RT1-Ba (Rano class II histocompatibility antigen, B alpha chain) in Rattus norvegicus

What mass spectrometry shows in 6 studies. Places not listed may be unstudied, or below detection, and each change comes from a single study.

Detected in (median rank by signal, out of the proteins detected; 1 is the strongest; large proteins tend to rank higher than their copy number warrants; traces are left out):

- intestinal fluid — #160 of 480 (1 study)
- spleen — #740 of 2600 (1 study)
- lung — #2200 of 6400 (2 studies, 1800 to 2600)
- kidney — #3800 of 7600 (2 studies, 3500 to 4000)
- neurointermediate lobe of pituitary — #5000 of 7800 (1 study)

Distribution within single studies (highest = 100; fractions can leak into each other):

- spleen 100, lung 17, liver 14, kidney 13